Title: Sex differences in tear fluid proteins of young C57BL/6 mice

Tear fluid from young female C57BL/6 mice was compared with that of young males, all aged 8 to 10 weeks, each sample coming from a single animal. Proteins were quantified by data-independent acquisition mass spectrometry. The mouse lacrimal gland differs markedly between the sexes, largely under the control of androgens.

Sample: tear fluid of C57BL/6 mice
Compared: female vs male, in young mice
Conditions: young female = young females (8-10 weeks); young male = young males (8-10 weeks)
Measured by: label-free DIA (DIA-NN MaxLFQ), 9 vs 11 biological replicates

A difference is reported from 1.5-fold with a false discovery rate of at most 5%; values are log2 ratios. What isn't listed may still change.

Of 1206 proteins tested, 17 were higher and 55 lower in “young female” than in “young male”.

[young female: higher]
Pnliprp1 (Inactive pancreatic lipase-related protein 1): +6.3, 9/9 agree; Obp1b (Odorant-binding protein 1b): +4.9, 9/9 agree; Lyz2 (Lysozyme C-2): +2.2, 6/6 agree; A2ml1 (Alpha-2-macroglobulin-like protein 1): +2.1, 9/9 agree; Gal (Galanin peptides): +1.9, 9/9 agree; Cpe (Carboxypeptidase E): +1.7, 9/9 agree; Mucl2 (Mucin-like protein 2): +1.6, 9/9 agree; Sdc4 (Syndecan-4): +1.4, 9/9 agree; Il1rap (Interleukin-1 receptor accessory protein): +1.3, 9/9 agree; Furin (Furin): +1.2, 9/9 agree; Hp (Haptoglobin): +1.1, 9/9 agree; Mia (Melanoma-derived growth regulatory protein): +1.1, 9/9 agree; Pam (Peptidyl-glycine alpha-amidating monooxygenase): +0.9, 9/9 agree; Pxdn (Peroxidasin homolog): +0.8, 9/9 agree; Egfr (Epidermal growth factor receptor): +0.7, 9/9 agree; Ctsb (Cathepsin B): +0.7, 9/9 agree; P4hb (Protein disulfide-isomerase): +0.7, 8/9 agree.

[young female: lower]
Wfdc12 (WAP four-disulfide core domain protein 12): -5.8, 9/9 agree; Leg1 (Protein LEG1 homolog): -5.3, 9/9 agree; Mup4 (Major urinary protein 4): -3.6, 9/9 agree; B2m (Beta-2-microglobulin): -3.6, 5/5 agree; Serpina3n (Serine protease inhibitor A3N): -3.5, 2/2 agree; Jchain (Immunoglobulin J chain): -3.3, 9/9 agree; P01878 (Ig alpha chain C region): -2.7, 7/7 agree; Scgb2b20 (Secretoglobin family 2B member 20): -2.7, 9/9 agree; P06330 (Ig heavy chain V region AC38 205.12): -2.5, 8/8 agree.
Azgp1 (Zinc-alpha-2-glycoprotein): -1.8, 4/4 agree; Abo (Histo-blood group ABO system transferase): -1.8, 3/3 agree; Grn (Progranulin): -1.7, 9/9 agree; Os9 (Protein OS-9): -1.7, 9/9 agree; Itih2 (Inter-alpha-trypsin inhibitor heavy chain H2): -1.6, 9/9 agree; Fam3d (Protein FAM3D): -1.6, 9/9 agree; Dnajc3 (DnaJ homolog subfamily C member 3): -1.5, 9/9 agree; Hexb (Beta-hexosaminidase subunit beta): -1.5, 9/9 agree; Alb (Albumin): -1.3, 9/9 agree.
Fgg (Fibrinogen gamma chain): -1.2, 9/9 agree; Scgb2b24 (Secretoglobin family 2B member 24): -1.2, 9/9 agree; Sil1 (Nucleotide exchange factor SIL1): -1.2, 9/9 agree; Prss8 (Prostasin): -1.1, 6/6 agree; Tcn2 (Transcobalamin-2): -1.1, 8/9 agree; Hapln4 (Hyaluronan and proteoglycan link protein 4): -1.1, 6/6 agree; Podn (Podocan): -1.0, 7/7 agree; B4galnt1 (Beta-1,4 N-acetylgalactosaminyltransferase 1): -1.0, 8/8 agree; Agr2 (Anterior gradient protein 2 homolog): -1.0, 9/9 agree.
Cdh1 (Cadherin-1): -1.0, 9/9 agree; Dnajb9 (DnaJ homolog subfamily B member 9): -0.9, 9/9 agree; Htra1 (Serine protease HTRA1): -0.8, 9/9 agree; Nucb1 (Nucleobindin-1): -0.8, 9/9 agree; Qsox1 (Sulfhydryl oxidase 1): -0.8, 8/9 agree; Lpo (Lactoperoxidase): -0.8, 9/9 agree; Vdac3 (Non-selective voltage-gated ion channel VDAC3): -0.8, 5/5 agree; Man2a1 (Alpha-mannosidase 2): -0.8, 9/9 agree; Nucb2 (Nucleobindin-2): -0.8, 9/9 agree.
Fgfbp1 (Fibroblast growth factor-binding protein 1): -0.7, 8/9 agree; Psmd13 (26S proteasome non-ATPase regulatory subunit 13): -0.7, 9/9 agree; Ace (Angiotensin-converting enzyme): -0.7, 7/7 agree; Rpl5 (Large ribosomal subunit protein uL18): -0.6, 8/8 agree.

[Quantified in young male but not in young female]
Esp1 (Exocrine gland-secreted peptide 1): 11/11 replicates; Pgf (Placenta growth factor): 9/11 replicates; Ero1b (ERO1-like protein beta): 10/11 replicates; Stau1 (Double-stranded RNA-binding protein Staufen homolog 1): 10/11 replicates; St6galnac2 (Alpha-N-acetylgalactosaminide alpha-2,6-sialyltransferase 2): 11/11 replicates; Igsf8 (Immunoglobulin superfamily member 8): 9/11 replicates; Fgl2 (Fibroleukin): 9/11 replicates; Galnt3 (Polypeptide N-acetylgalactosaminyltransferase 3): 10/11 replicates; Fam20b (Glycosaminoglycan xylosylkinase): 11/11 replicates; A4gnt (Alpha-1,4-N-acetylglucosaminyltransferase): 11/11 replicates; Cdcp3 (Putative DMBT1-like protein): 9/11 replicates.
Igkv9-120 (Immunoglobulin kappa chain variable 9-120): 9/11 replicates; Slc27a2 (Long-chain fatty acid transport protein 2): 11/11 replicates; Tor3a (Torsin-3A): 10/11 replicates; Papln (Papilin): 9/11 replicates.

Inactive pancreatic lipase-related protein 1 and odorant-binding protein 1b are far higher in females. Wfdc12, Leg1, Mup4, beta-2-microglobulin and IgA components are higher in males. The male tear pheromone ESP1 was not detected in females.